Os03g0708100 – Phytanoyl-CoA dioxygenase 1, Oryza sativa

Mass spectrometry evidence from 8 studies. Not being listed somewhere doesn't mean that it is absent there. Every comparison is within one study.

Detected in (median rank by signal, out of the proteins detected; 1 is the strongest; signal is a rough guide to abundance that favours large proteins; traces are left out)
- cultured cells	#320 of 1900 (1 study)
- leaf (Oryza sativa with Magnaporthe oryzae)	#550 of 2300 (1 study)
- leaf	#2100 of 6200 (5 studies, 850 to 2600)
- seedling	#1800 of 4200 (1 study)
- seed	#2400 of 6000 (1 study)
- shoot	#2900 of 4300 (1 study)